## Pseudomonas aeruginosa DUF1508 domain-containing protein (PA14_04300) [A0A0H2ZKQ5]

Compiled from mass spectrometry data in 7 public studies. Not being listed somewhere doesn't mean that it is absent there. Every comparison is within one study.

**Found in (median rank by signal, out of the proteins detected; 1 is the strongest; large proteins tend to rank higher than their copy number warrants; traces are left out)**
cultured cells — no. 270 of 2500 (6 studies, 81 to 1000)
pellicle biofilm — no. 250 of 1800 (1 study)

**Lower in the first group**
nutrient-replete growth vs 48 h nitrogen starvation, in Pseudomonas aeruginosa UCBPP-PA14 cells in MOPS minimal medium: 7.2x (n=4)
3 h vs 1 h of growth, in Pseudomonas aeruginosa PA14 liquid cultures: 3.8x (n=4)
6 h vs 1 h of growth, in Pseudomonas aeruginosa PA14 liquid cultures: 1.5x (n=4)